# Polyferredoxin, associated with F420-non-reducing hydrogenase (vhuB) in Methanococcus maripaludis

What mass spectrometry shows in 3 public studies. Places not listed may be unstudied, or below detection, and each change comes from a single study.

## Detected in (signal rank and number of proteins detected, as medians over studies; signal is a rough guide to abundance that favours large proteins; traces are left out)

- cultured cells (Methanococcus maripaludis with Desulfovibrio vulgaris)	rank 640 of 3000 (1 study)
- cultured cells	rank 330 of 730 (3 studies, 320 to 430)

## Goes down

- syntrophic coculture of Methanococcus maripaludis and Desulfovibrio vulgaris; HR2 coculture sample 300 vs ancestral coculture: 2.4× (n=5)
- syntrophic coculture of Methanococcus maripaludis and Desulfovibrio vulgaris; HR2 coculture sample 1000 vs ancestral coculture: 2.9× (n=5)